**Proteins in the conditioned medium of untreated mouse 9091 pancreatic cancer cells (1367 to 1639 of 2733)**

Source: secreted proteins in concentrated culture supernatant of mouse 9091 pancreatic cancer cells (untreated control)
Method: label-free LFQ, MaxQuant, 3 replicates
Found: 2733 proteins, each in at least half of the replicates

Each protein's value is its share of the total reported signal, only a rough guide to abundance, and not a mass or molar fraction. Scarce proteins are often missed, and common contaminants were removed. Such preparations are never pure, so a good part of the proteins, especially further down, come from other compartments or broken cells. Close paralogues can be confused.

| rank | symbol | description | amount (ppm) | detected in | usual location |
| --- | --- | --- | --- | --- | --- |
| 1367 | Oxsr1 | Serine/threonine-protein kinase OSR1 | 31 | 3/3 | cytoplasm |
| 1368 | Fkbp9 | Peptidyl-prolyl cis-trans isomerase FKBP9 | 31 | 3/3 | endoplasmic reticulum |
| 1369 | Reps1 | RalBP1-associated Eps domain-containing protein 1 | 31 | 3/3 | membrane and clathrin-coated pit |
| 1370 | Uba2 | SUMO-activating enzyme subunit 2 | 31 | 3/3 | cytoplasm and nucleus |
| 1371 | Plod2 | Procollagen-lysine,2-oxoglutarate 5-dioxygenase 2 | 31 | 3/3 | rough endoplasmic reticulum membrane |
| 1372 | Ppp6r3 | Serine/threonine-protein phosphatase 6 regulatory subunit 3 | 31 | 3/3 | cytoplasm and nucleus |
| 1373 | Hypk | Huntingtin-interacting protein K | 31 | 3/3 | nucleus and cytoplasm |
| 1374 | Washc2 | WASH complex subunit 2 | 31 | 3/3 | early endosome membrane and cell membrane |
| 1375 | Galnt7 | N-acetylgalactosaminyltransferase 7 | 31 | 3/3 | Golgi |
| 1376 | Snx2 | Sorting nexin-2 | 31 | 3/3 | early endosome membrane and cell projection |
| 1377 | Enoph1 | Enolase-phosphatase E1 | 31 | 3/3 | cytoplasm and nucleus |
| 1378 | Eif2b2 | Translation initiation factor eIF2B subunit beta | 31 | 3/3 | cytoplasm and cytosol |
| 1379 | Ace | Angiotensin-converting enzyme | 31 | 3/3 | cell membrane and cytoplasm |
| 1380 | Naa50 | N-alpha-acetyltransferase 50 | 31 | 3/3 | cytoplasm and nucleus |
| 1381 | Amdhd2 | N-acetylglucosamine-6-phosphate deacetylase | 31 | 3/3 |  |
| 1382 | Atl3 | Atlastin-3 | 31 | 3/3 | endoplasmic reticulum |
| 1383 | Arl3 | ADP-ribosylation factor-like protein 3 | 31 | 3/3 | Golgi and cytoplasm |
| 1384 | Sf3a1 | Splicing factor 3A subunit 1 | 31 | 3/3 | nucleus |
| 1385 | Tor3a | Torsin-3A | 30 | 3/3 | cytoplasm and endoplasmic reticulum |
| 1386 | Dynlrb1 | Dynein light chain roadblock-type 1 | 30 | 3/3 | cytoplasm and cytoskeleton |
| 1387 | Ddx59 | Probable ATP-dependent RNA helicase DDX59 | 30 | 3/3 | cytoplasm and nucleus |
| 1388 | Reep5 | Receptor expression-enhancing protein 5 | 30 | 3/3 | endoplasmic reticulum and sarcoplasmic reticulum membrane |
| 1389 | Ufc1 | Ubiquitin-fold modifier-conjugating enzyme 1 | 30 | 3/3 |  |
| 1390 | Smoc2 | SPARC-related modular calcium-binding protein 2 | 30 | 3/3 | secreted and extracellular space |
| 1391 | Btf3 | Transcription factor BTF3 | 30 | 3/3 | cytoplasm and nucleus |
| 1392 | Bag3 | BAG family molecular chaperone regulator 3 | 30 | 3/3 | nucleus and cytoplasm |
| 1393 | Larp1 | La-related protein 1 | 30 | 3/3 | cytoplasm and cytoplasmic granule |
| 1394 | Uap1 | UDP-N-acetylhexosamine pyrophosphorylase | 30 | 3/3 | cytoplasm and cytosol |
| 1395 | Wasf2 | Actin-binding protein WASF2 | 30 | 3/3 | cytoplasm and cytoskeleton |
| 1396 | Gmppb | Mannose-1-phosphate guanylyltransferase catalytic subunit beta | 30 | 3/3 | cytoplasm |
| 1397 | Naa25 | N-alpha-acetyltransferase 25, NatB auxiliary subunit | 30 | 3/3 | cytoplasm |
| 1398 | Lxn | Latexin | 30 | 3/3 | cytoplasm |
| 1399 | Pfdn6 | Prefoldin subunit 6 | 30 | 3/3 |  |
| 1400 | Cops7a | COP9 signalosome complex subunit 7a | 30 | 3/3 | cytoplasm and nucleus |
| 1401 | Cpped1 | Serine/threonine-protein phosphatase CPPED1 | 30 | 3/3 | cytoplasm |
| 1402 | Rab6a/Rab6b | Ras-related protein Rab-6A | 30 | 3/3 | Golgi and cytoplasmic vesicle |
| 1403 | Aldh16a1 | Aldehyde dehydrogenase family 16 member A1 | 30 | 3/3 |  |
| 1404 | Cdk6 | Cyclin-dependent kinase 6 | 30 | 3/3 | cytoplasm and nucleus |
| 1405 | Ddah2 | Putative hydrolase DDAH2 | 30 | 3/3 | cytoplasm and mitochondrion |
| 1406 | Hsbp1 | Heat shock factor-binding protein 1 | 29 | 3/3 | nucleus |
| 1407 | Peak1 | Inactive tyrosine-protein kinase PEAK1 | 29 | 3/3 | cytoplasm and cytoskeleton |
| 1408 | Magohb/Magoh | Protein mago nashi homolog 2 | 29 | 3/3 | nucleus |
| 1409 | Lamc2 | Laminin subunit gamma-2 | 29 | 3/3 | secreted and extracellular space |
| 1410 | Hnrnpr | Heterogeneous nuclear ribonucleoprotein Q | 29 | 3/3 |  |
| 1411 | Cops6 | COP9 signalosome complex subunit 6 | 29 | 3/3 | cytoplasm and nucleus |
| 1412 | Nudt9 | ADP-ribose pyrophosphatase, mitochondrial | 29 | 3/3 | mitochondrion |
| 1413 | L3hypdh | Trans-L-3-hydroxyproline dehydratase | 29 | 3/3 |  |
| 1414 | Chst14 | Carbohydrate sulfotransferase 14 | 29 | 3/3 | Golgi |
| 1415 | Pir | Pirin | 29 | 3/3 | nucleus and cytoplasm |
| 1416 | Gar1 | H/ACA ribonucleoprotein complex subunit 1 | 29 | 3/3 | nucleus and nucleolus |
| 1417 | Tuba4a | Tubulin alpha-4A chain | 29 | 3/3 | cytoplasm and cytoskeleton |
| 1418 | Eif4h | Eukaryotic translation initiation factor 4H | 28 | 3/3 | cytoplasm and perinuclear region |
| 1419 | Efna5 | Ephrin-A5 | 28 | 3/3 | cell membrane and membrane |
| 1420 | Hdac2 | Histone deacetylase 2 | 28 | 3/3 | nucleus and cytoplasm |
| 1421 | Nit1 | Deaminated glutathione amidase | 28 | 3/3 | mitochondrion and cytoplasm |
| 1422 | Galnt4 | Polypeptide N-acetylgalactosaminyltransferase 4 | 28 | 3/3 | Golgi |
| 1423 | Cnpy4 | Protein canopy homolog 4 | 28 | 3/3 | secreted |
| 1424 | Hagh | Hydroxyacylglutathione hydrolase, mitochondrial | 28 | 3/3 | mitochondrion and cytoplasm |
| 1425 | Mia3 | Transport and Golgi organization protein 1 homolog | 28 | 3/3 | endoplasmic reticulum |
| 1426 | Cbx5 | Chromobox protein homolog 5 | 28 | 3/3 | nucleus and chromosome |
| 1427 | Pmm2 | Phosphomannomutase 2 | 28 | 3/3 | cytoplasm |
| 1428 | Os9 | Protein OS-9 | 28 | 3/3 | endoplasmic reticulum |
| 1429 | Ube2z | Ubiquitin-conjugating enzyme E2 Z | 28 | 3/3 | cytoplasm and nucleus |
| 1430 | Tgfbr3 | Transforming growth factor beta receptor type 3 | 28 | 3/3 | cell membrane and secreted |
| 1431 | Ntn1 | Netrin-1 | 28 | 3/3 | secreted and cytoplasm |
| 1432 | Eda2r | Tumor necrosis factor receptor superfamily member 27 | 28 | 3/3 | membrane |
| 1433 | Sh3pxd2b | SH3 and PX domain-containing protein 2B | 28 | 3/3 | cytoplasm and cell projection |
| 1434 | Gatd3 | Glutamine amidotransferase-like class 1 domain-containing protein 3, mitochondrial | 28 | 3/3 | mitochondrion |
| 1435 | Eif4e | Eukaryotic translation initiation factor 4E | 27 | 3/3 | cytoplasm and p-body |
| 1436 | Arl6ip5 | PRA1 family protein 3 | 27 | 3/3 | endoplasmic reticulum and cell membrane |
| 1437 | Ddx5 | Probable ATP-dependent RNA helicase DDX5 | 27 | 3/3 | nucleus and nucleolus |
| 1438 | Ssrp1 | FACT complex subunit SSRP1 | 27 | 3/3 | nucleus and chromosome |
| 1439 | Anln | Anillin | 27 | 3/3 | nucleus and cytoplasm |
| 1440 | Ccdc22 | Coiled-coil domain-containing protein 22 | 27 | 3/3 | endosome and cytoplasm |
| 1441 | Snx27 | Sorting nexin-27 | 27 | 3/3 | early endosome membrane and cytoplasm |
| 1442 | Slc39a6 | Zinc transporter ZIP6 | 27 | 3/3 | cell membrane and cell projection |
| 1443 | Angptl4 | Angiopoietin-related protein 4 | 27 | 3/3 | secreted and extracellular space |
| 1444 | Colgalt1 | Procollagen galactosyltransferase 1 | 27 | 3/3 | endoplasmic reticulum |
| 1445 | Prmt5 | Protein arginine N-methyltransferase 5 | 27 | 3/3 | cytoplasm and nucleus |
| 1446 | Snrpd3 | Small nuclear ribonucleoprotein Sm D3 | 27 | 3/3 | cytoplasm and cytosol |
| 1447 | Rpl36 | Large ribosomal subunit protein eL36 | 27 | 3/3 | cytoplasm and cytosol |
| 1448 | Pxn | Paxillin | 27 | 3/3 | cytoplasm and cytoskeleton |
| 1449 | Prss23 | Serine protease 23 | 27 | 3/3 | secreted |
| 1450 | Hgs | Hepatocyte growth factor-regulated tyrosine kinase substrate | 27 | 3/3 | cytoplasm and early endosome membrane |
| 1451 | Rab10 | Ras-related protein Rab-10 | 26 | 3/3 | cytoplasmic vesicle membrane and Golgi |
| 1452 | Rida | 2-iminobutanoate/2-iminopropanoate deaminase | 26 | 3/3 | cytoplasm and nucleus |
| 1453 | Eps15 | Epidermal growth factor receptor substrate 15 | 26 | 3/3 | cytoplasm and cell membrane |
| 1454 | Vnn1 | Pantetheinase | 26 | 3/3 | cell membrane |
| 1455 | Ephx1 | Epoxide hydrolase 1 | 26 | 3/3 | microsome membrane and endoplasmic reticulum |
| 1456 | Dpp9 | Dipeptidyl peptidase 9 | 26 | 3/3 | cytoplasm and cytosol |
| 1457 | Spart | Spartin | 26 | 3/3 | cytoplasm and midbody |
| 1458 | Sec24d | SEC24 homolog D, COPII coat complex component | 26 | 3/3 |  |
| 1459 | Snx9 | Sorting nexin-9 | 26 | 3/3 | cytoplasmic vesicle membrane and cell membrane |
| 1460 | Get3 | ATPase GET3 | 26 | 3/3 | cytoplasm and endoplasmic reticulum |
| 1461 | Tnfrsf9 | Tumor necrosis factor receptor superfamily member 9 | 26 | 3/3 | cell membrane |
| 1462 | Man2c1 | Alpha-mannosidase 2C1 | 26 | 3/3 | cytoplasm |
| 1463 | Bclaf1 | Bcl-2-associated transcription factor 1 | 26 | 3/3 | cytoplasm and nucleus |
| 1464 | Hadh | Hydroxyacyl-coenzyme A dehydrogenase, mitochondrial | 26 | 3/3 | mitochondrion and nucleus |
| 1465 | Oxr1 | Oxidation resistance protein 1 | 26 | 3/3 | mitochondrion and nucleus |
| 1466 | Ddx17 | Probable ATP-dependent RNA helicase DDX17 | 26 | 3/3 | nucleus and nucleolus |
| 1467 | Sec24c | SEC24 homolog C, COPII coat complex component | 26 | 3/3 |  |
| 1468 | Lfng | Beta-1,3-N-acetylglucosaminyltransferase lunatic fringe | 26 | 3/3 | Golgi |
| 1469 | Sumo1 | Small ubiquitin-related modifier 1 | 25 | 3/3 | nucleus and cytoplasm |
| 1470 | Tiprl | TIP41-like protein | 25 | 3/3 | cytoplasm |
| 1471 | Grhpr | Glyoxylate reductase/hydroxypyruvate reductase | 25 | 3/3 |  |
| 1472 | Prune1 | Exopolyphosphatase PRUNE1 | 25 | 3/3 | cytoplasm and nucleus |
| 1473 | Hnrnpa0 | Heterogeneous nuclear ribonucleoprotein A0 | 25 | 3/3 | nucleus |
| 1474 | Mtdh | Protein LYRIC | 25 | 3/3 | endoplasmic reticulum and nucleus |
| 1475 | Ctps2 | CTP synthase 2 | 25 | 3/3 |  |
| 1476 | Ero1a | ERO1-like protein alpha | 25 | 3/3 | endoplasmic reticulum and Golgi |
| 1477 | Hsd17b4 | Peroxisomal multifunctional enzyme type 2 | 25 | 3/3 | peroxisome |
| 1478 | Srp14 | Signal recognition particle 14 kDa protein | 25 | 3/3 | cytoplasm |
| 1479 | Efnb1 | Ephrin-B1 | 25 | 3/3 | cell membrane and membrane raft |
| 1480 | Shmt1 | Serine hydroxymethyltransferase, cytosolic | 25 | 3/3 | cytoplasm |
| 1481 | Clip2 | CAP-Gly domain-containing linker protein 2 | 25 | 3/3 | cytoplasm and cytoskeleton |
| 1482 | Ccdc124 | Coiled-coil domain-containing protein 124 | 25 | 3/3 | cytoplasm and cytoskeleton |
| 1483 | Kank2 | KN motif and ankyrin repeat domain-containing protein 2 | 25 | 3/3 | cytoplasm and mitochondrion |
| 1484 | Pin1 | Peptidyl-prolyl cis-trans isomerase NIMA-interacting 1 | 25 | 3/3 | nucleus and cytoplasm |
| 1485 | C1ra/C1rb | Complement C1r-A subcomponent | 25 | 3/3 | secreted and cell surface |
| 1486 | Timp3 | Metalloproteinase inhibitor 3 | 24 | 3/3 | secreted and extracellular space |
| 1487 | Ube2m | NEDD8-conjugating enzyme Ubc12 | 24 | 3/3 |  |
| 1488 | Tln2 | Talin-2 | 24 | 3/3 | cytoplasm and cell junction |
| 1489 | Btf3l4 | Transcription factor BTF3 homolog 4 | 24 | 3/3 |  |
| 1490 | Qsox2 | Sulfhydryl oxidase 2 | 24 | 3/3 | membrane |
| 1491 | Naa10 | N-alpha-acetyltransferase 10 | 24 | 3/3 | cytoplasm and nucleus |
| 1492 | RTRAF | RNA transcription, translation and transport factor protein | 24 | 3/3 | nucleus and cytoplasm |
| 1493 | Aldh3a1 | Aldehyde dehydrogenase, dimeric NADP-preferring | 24 | 3/3 | cytoplasm |
| 1494 | Ccl9 | C-C motif chemokine 9 | 24 | 3/3 | secreted |
| 1495 | Tcof1 | Treacle protein | 24 | 3/3 | nucleus and nucleolus |
| 1496 | Kitlg | Kit ligand | 24 | 3/3 | cell membrane and cytoplasm |
| 1497 | Casp8 | Caspase-8 | 24 | 3/3 | cytoplasm and nucleus |
| 1498 | Hbegf | Proheparin-binding EGF-like growth factor | 24 | 3/3 | secreted and extracellular space |
| 1499 | Prps1 | Ribose-phosphate pyrophosphokinase 1 | 24 | 3/3 |  |
| 1500 | Timm8a1 | Mitochondrial import inner membrane translocase subunit Tim8 A | 24 | 3/3 | mitochondrion |
| 1501 | Wars1 | Tryptophan--tRNA ligase, cytoplasmic | 24 | 3/3 | cytoplasm |
| 1502 | Galm | Galactose mutarotase | 24 | 3/3 | cytoplasm |
| 1503 | Hip1 | Huntingtin-interacting protein 1 | 24 | 3/3 | cytoplasm and nucleus |
| 1504 | Tgm2 | Protein-glutamine gamma-glutamyltransferase 2 | 24 | 3/3 | cytoplasm and cytosol |
| 1505 | Ppm1a | Protein phosphatase 1A | 24 | 3/3 | nucleus and cytoplasm |
| 1506 | Tra2b | Transformer-2 protein homolog beta | 24 | 3/3 | nucleus |
| 1507 | Lrrc47 | Leucine-rich repeat-containing protein 47 | 24 | 3/3 |  |
| 1508 | Gask1b | Golgi-associated kinase 1B | 24 | 3/3 | Golgi |
| 1509 | Csde1 | Cold shock domain-containing protein E1 | 24 | 3/3 | cytoplasm and stress granule |
| 1510 | Lamb2 | Laminin subunit beta-2 | 24 | 3/3 | secreted and extracellular space |
| 1511 | Cgnl1 | Cingulin-like protein 1 | 24 | 3/3 | cell junction and tight junction |
| 1512 | Brox | BRO1 domain-containing protein BROX | 24 | 3/3 | nucleus |
| 1513 | Sh3glb1 | Endophilin-B1 | 24 | 3/3 | cytoplasm and Golgi |
| 1514 | Ecm1 | Extracellular matrix protein 1 | 24 | 3/3 | secreted and extracellular space |
| 1515 | Scarb2 | Lysosome membrane protein 2 | 23 | 3/3 | lysosome |
| 1516 | Arhgap17 | Rho GTPase-activating protein 17 | 23 | 3/3 | membrane and cytoplasm |
| 1517 | Smarcc2 | SWI/SNF complex subunit SMARCC2 | 23 | 3/3 | nucleus |
| 1518 | Eif3j1/Eif3j2 | Eukaryotic translation initiation factor 3 subunit J-A | 23 | 3/3 | cytoplasm |
| 1519 | Cul3 | Cullin-3 | 23 | 3/3 | nucleus and Golgi |
| 1520 | Rragc/Rragd | Ras-related GTP-binding protein C | 23 | 3/3 | cytoplasm and nucleus |
| 1521 | Xxylt1 | Xyloside xylosyltransferase 1 | 23 | 3/3 | endoplasmic reticulum |
| 1522 | Chmp4b | Charged multivesicular body protein 4b | 23 | 3/3 | cytoplasm and cytosol |
| 1523 | Dkc1 | H/ACA ribonucleoprotein complex subunit DKC1 | 23 | 3/3 | nucleus and nucleolus |
| 1524 | Spr | Sepiapterin reductase | 23 | 3/3 | cytoplasm |
| 1525 | Dync1li1 | Cytoplasmic dynein 1 light intermediate chain 1 | 23 | 3/3 | cytoplasm and chromosome |
| 1526 | Itm2c | Integral membrane protein 2C | 23 | 3/3 | lysosome and cell membrane |
| 1527 | Nbea | Neurobeachin | 23 | 3/3 | membrane and endomembrane system |
| 1528 | Atp5f1a | ATP synthase F(1) complex subunit alpha, mitochondrial | 23 | 3/3 | mitochondrion and cell membrane |
| 1529 | Vamp8 | Vesicle-associated membrane protein 8 | 23 | 3/3 | lysosome and late endosome membrane |
| 1530 | Sh3kbp1 | SH3 domain-containing kinase-binding protein 1 | 23 | 3/3 | cytoplasm and cytoskeleton |
| 1531 | Huwe1 | E3 ubiquitin-protein ligase HUWE1 | 23 | 3/3 | cytoplasm and nucleus |
| 1532 | Celsr2 | Cadherin EGF LAG seven-pass G-type receptor 2 | 23 | 3/3 | cell membrane |
| 1533 | Naa15 | N-alpha-acetyltransferase 15, NatA auxiliary subunit | 23 | 3/3 | cytoplasm and nucleus |
| 1534 | Tkfc | Triokinase/FMN cyclase | 23 | 3/3 |  |
| 1535 | Scrib | Protein scribble homolog | 22 | 3/3 | cell membrane and cell junction |
| 1536 | Acyp1 | Acylphosphatase-1 | 22 | 3/3 |  |
| 1537 | Atp2b1 | Plasma membrane calcium-transporting ATPase 1 | 22 | 3/3 | cell membrane and basolateral cell membrane |
| 1538 | Slc1a5 | Amino acid transporter | 22 | 3/3 |  |
| 1539 | Col6a2 | Collagen alpha-2(VI) chain | 22 | 3/3 | secreted and extracellular space |
| 1540 | Pcbd2 | Pterin-4-alpha-carbinolamine dehydratase 2 | 22 | 3/3 |  |
| 1541 | Gbe1 | 1,4-alpha-glucan-branching enzyme | 22 | 3/3 |  |
| 1542 | Nup37 | Nucleoporin Nup37 | 22 | 3/3 | chromosome and centromere |
| 1543 | Sf3b5 | Splicing factor 3B subunit 5 | 22 | 3/3 | nucleus |
| 1544 | Nsf | Vesicle-fusing ATPase | 22 | 3/3 | cytoplasm |
| 1545 | Pts | 6-pyruvoyl tetrahydrobiopterin synthase | 22 | 3/3 |  |
| 1546 | Snx7 | Sorting nexin-7 | 22 | 3/3 | early endosome membrane |
| 1547 | Pgm3 | Phosphoacetylglucosamine mutase | 22 | 3/3 |  |
| 1548 | Fabp5 | Fatty acid-binding protein 5 | 22 | 3/3 | cytoplasm and nucleus |
| 1549 | Srsf6 | Serine/arginine-rich splicing factor 6 | 22 | 3/3 | nucleus |
| 1550 | Cdc42bpb | Serine/threonine-protein kinase MRCK beta | 22 | 3/3 | cytoplasm and cell membrane |
| 1551 | Rab5c | Ras-related protein Rab-5C | 22 | 3/3 | cell membrane and early endosome membrane |
| 1552 | Bcat2 | Branched-chain-amino-acid aminotransferase, mitochondrial | 22 | 3/3 | mitochondrion |
| 1553 | Nedd4l | E3 ubiquitin-protein ligase NEDD4-like | 22 | 3/3 | cytoplasm and Golgi |
| 1554 | Il1rap | Interleukin-1 receptor accessory protein | 22 | 3/3 | cell membrane and secreted |
| 1555 | Dpep2 | Dipeptidase 2 | 22 | 3/3 | membrane |
| 1556 | Ppp4c | Serine/threonine-protein phosphatase 4 catalytic subunit | 22 | 3/3 | cytoplasm and nucleus |
| 1557 | Nherf2 | Na(+)/H(+) exchange regulatory cofactor NHE-RF2 | 22 | 3/3 | endomembrane system and nucleus |
| 1558 | Bphl | Serine hydrolase BPHL | 22 | 3/3 | mitochondrion |
| 1559 | Glce | D-glucuronyl C5-epimerase | 21 | 3/3 | Golgi |
| 1560 | Aspa | Aspartoacylase | 21 | 3/3 | cytoplasm and nucleus |
| 1561 | St3gal1 | CMP-N-acetylneuraminate-beta-galactosamide-alpha-2,3-sialyltransferase 1 | 21 | 3/3 | Golgi and secreted |
| 1562 | Rwdd1 | RWD domain-containing protein 1 | 21 | 3/3 |  |
| 1563 | Eif4a3 | Eukaryotic initiation factor 4A-III | 21 | 3/3 | nucleus and cytoplasm |
| 1564 | Src | Proto-oncogene tyrosine-protein kinase Src | 21 | 3/3 | cell membrane and mitochondrion |
| 1565 | Nectin2 | Nectin-2 | 21 | 3/3 | cell membrane |
| 1566 | Ifi211/Ifi205a | Interferon-activable protein 211 | 21 | 3/3 | nucleus |
| 1567 | Cyb5b | Cytochrome b5 type B | 21 | 3/3 | mitochondrion |
| 1568 | Pfdn4 | Prefoldin subunit 4 | 21 | 3/3 |  |
| 1569 | Twf2 | Twinfilin-2 | 21 | 3/3 | cytoplasm and cytoskeleton |
| 1570 | Ykt6 | Synaptobrevin homolog YKT6 | 21 | 3/3 | cytoplasm and cytosol |
| 1571 | Dlst | Dihydrolipoyllysine-residue succinyltransferase component of 2-oxoglutarate dehydrogenase complex, mitochondrial | 21 | 3/3 | mitochondrion and nucleus |
| 1572 | Aimp2 | Aminoacyl tRNA synthase complex-interacting multifunctional protein 2 | 21 | 3/3 | cytoplasm and cytosol |
| 1573 | Bst2 | Bone marrow stromal antigen 2 | 21 | 3/3 | Golgi and cell membrane |
| 1574 | Nudt2 | Bis(5'-nucleosyl)-tetraphosphatase [asymmetrical] | 21 | 3/3 |  |
| 1575 | Naxd | ATP-dependent (S)-NAD(P)H-hydrate dehydratase | 21 | 3/3 | mitochondrion |
| 1576 | Picalm | Phosphatidylinositol-binding clathrin assembly protein | 21 | 3/3 | cell membrane and membrane |
| 1577 | Snx6 | Sorting nexin-6 | 21 | 3/3 | early endosome membrane and cytoplasmic vesicle |
| 1578 | Nudcd1 | NudC domain-containing protein 1 | 21 | 3/3 | cytoplasm and nucleus |
| 1579 | Acadm | Medium-chain specific acyl-CoA dehydrogenase, mitochondrial | 21 | 3/3 | mitochondrion |
| 1580 | Sart3 | Spliceosome associated factor 3, U4/U6 recycling protein | 21 | 3/3 | nucleus and nucleoplasm |
| 1581 | Padi2 | Protein-arginine deiminase type-2 | 20 | 2/3 | cytoplasm |
| 1582 | Slc44a1 | Choline transporter-like protein 1 | 20 | 3/3 | cell membrane and mitochondrion |
| 1583 | Sec23b | Protein transport protein Sec23B | 20 | 3/3 | cytoplasmic vesicle and copii-coated vesicle membrane |
| 1584 | Lman1 | Protein ERGIC-53 | 20 | 3/3 | endoplasmic reticulum and Golgi |
| 1585 | Eif4g2 | Eukaryotic translation initiation factor 4 gamma 2 | 20 | 3/3 |  |
| 1586 | Trim47 | E3 ubiquitin-protein ligase TRIM47 | 20 | 3/3 | cytoplasm and nucleus |
| 1587 | Snrpb/Snrpn | Small nuclear ribonucleoprotein-associated protein B | 20 | 3/3 | cytoplasm and cytosol |
| 1588 | Ppat | Amidophosphoribosyltransferase | 20 | 3/3 |  |
| 1589 | Adamts2 | A disintegrin and metalloproteinase with thrombospondin motifs 2 | 20 | 3/3 | secreted and extracellular space |
| 1590 | Por | NADPH--cytochrome P450 reductase | 20 | 3/3 | endoplasmic reticulum |
| 1591 | Adprs | ADP-ribosylhydrolase ARH3 | 20 | 3/3 | nucleus and cytoplasm |
| 1592 | Capn1 | Calpain-1 catalytic subunit | 20 | 3/3 | cytoplasm and cell membrane |
| 1593 | Prkag1 | 5'-AMP-activated protein kinase subunit gamma-1 | 20 | 3/3 |  |
| 1594 | Nhlrc2 | NHL repeat-containing protein 2 | 20 | 3/3 | cytoplasm and cytosol |
| 1595 | Cd99l2 | CD99 antigen-like protein 2 | 20 | 3/3 | cell membrane and cell junction |
| 1596 | Rnmt | mRNA cap guanine-N(7) methyltransferase | 20 | 3/3 | nucleus |
| 1597 | Acin1 | Apoptotic chromatin condensation inducer in the nucleus | 20 | 3/3 | nucleus and nucleoplasm |
| 1598 | Grpel1 | GrpE protein homolog 1, mitochondrial | 20 | 3/3 | mitochondrion |
| 1599 | Adss1 | Adenylosuccinate synthetase isozyme 1 | 20 | 3/3 | cytoplasm and membrane |
| 1600 | Nsun2 | RNA cytosine C(5)-methyltransferase NSUN2 | 20 | 3/3 | nucleus and nucleolus |
| 1601 | Strbp | Spermatid perinuclear RNA-binding protein | 20 | 3/3 | cytoplasm and cytoskeleton |
| 1602 | Crybg1 | Crystallin beta-gamma domain containing 1 | 20 | 3/3 |  |
| 1603 | Kif3a | Kinesin-like protein KIF3A | 20 | 3/3 | cytoplasm and cytoskeleton |
| 1604 | Ppp2r5d | Serine/threonine-protein phosphatase 2A 56 kDa regulatory subunit | 20 | 3/3 |  |
| 1605 | Anxa8 | Annexin A8 | 20 | 3/3 |  |
| 1606 | Kpna6 | Importin subunit alpha-7 | 19 | 3/3 | cytoplasm |
| 1607 | Gfra1 | GDNF family receptor alpha-1 | 19 | 3/3 | cell membrane and Golgi |
| 1608 | Optn | Optineurin | 19 | 3/3 | cytoplasm and perinuclear region |
| 1609 | Phf11 | PHD finger protein 11 | 19 | 3/3 | nucleus |
| 1610 | Abi1 | Abl interactor 1 | 19 | 3/3 | cytoplasm and nucleus |
| 1611 | Tmem59 | Transmembrane protein 59 | 19 | 3/3 | late endosome membrane and lysosome |
| 1612 | Lsm3 | U6 snRNA-associated Sm-like protein LSm3 | 19 | 3/3 | nucleus |
| 1613 | Pcdhgb6 | Protocadherin gamma B6 | 19 | 3/3 |  |
| 1614 | Gsta4 | Glutathione S-transferase A4 | 19 | 3/3 | cytoplasm |
| 1615 | Aamdc | Mth938 domain-containing protein | 19 | 3/3 | cytoplasm |
| 1616 | Skt | Sickle tail protein | 19 | 3/3 | cytoplasm and cytoskeleton |
| 1617 | Txn2 | Thioredoxin, mitochondrial | 19 | 3/3 | mitochondrion |
| 1618 | Robo1 | Roundabout homolog 1 | 19 | 3/3 | cell membrane and cell projection |
| 1619 | Rad23a | UV excision repair protein RAD23 homolog A | 19 | 3/3 | nucleus |
| 1620 | Cadm2 | Cell adhesion molecule 2 | 19 | 3/3 | cell membrane and synapse |
| 1621 | Cfb | Complement factor B | 19 | 3/3 | secreted and cell surface |
| 1622 | Ptk2 | Focal adhesion kinase 1 | 19 | 3/3 | cell junction and focal adhesion |
| 1623 | Agl | Glycogen debranching enzyme | 19 | 3/3 |  |
| 1624 | Clint1 | Clathrin interactor 1 | 19 | 3/3 | cytoplasm and perinuclear region |
| 1625 | Gnb2 | Guanine nucleotide-binding protein G(I)/G(S)/G(T) subunit beta-2 | 19 | 3/3 | cytoplasm and perinuclear region |
| 1626 | Pofut1 | GDP-fucose protein O-fucosyltransferase 1 | 19 | 3/3 | endoplasmic reticulum |
| 1627 | Ubxn1 | UBX domain-containing protein 1 | 19 | 3/3 | cytoplasm |
| 1628 | Hnrnpll | Heterogeneous nuclear ribonucleoprotein L-like | 19 | 3/3 |  |
| 1629 | Fut11 | GDP-fucose protein O-fucosyltransferase 4 | 19 | 3/3 | endoplasmic reticulum |
| 1630 | Sra1 | Steroid receptor RNA activator 1 | 19 | 3/3 | nucleus and cytoplasm |
| 1631 | Slc38a2 | Sodium-coupled neutral amino acid symporter 2 | 19 | 3/3 | cell membrane |
| 1632 | Tgfb2 | Transforming growth factor beta-2 proprotein | 19 | 3/3 | secreted and extracellular space |
| 1633 | Slc4a2 | Anion exchange protein 2 | 19 | 3/3 | apical cell membrane and basolateral cell membrane |
| 1634 | Srp9 | Signal recognition particle 9 kDa protein | 19 | 3/3 | cytoplasm |
| 1635 | Obsl1 | Obscurin-like protein 1 | 19 | 3/3 | cytoplasm and perinuclear region |
| 1636 | Lcmt1 | Leucine carboxyl methyltransferase 1 | 19 | 3/3 |  |
| 1637 | B3glct | Beta-1,3-glucosyltransferase | 19 | 3/3 | endoplasmic reticulum |
| 1638 | Lrp6 | Low-density lipoprotein receptor-related protein 6 | 18 | 3/3 | cell membrane and endoplasmic reticulum |
| 1639 | Elp2 | Elongator complex protein 2 | 18 | 3/3 | cytoplasm and nucleus |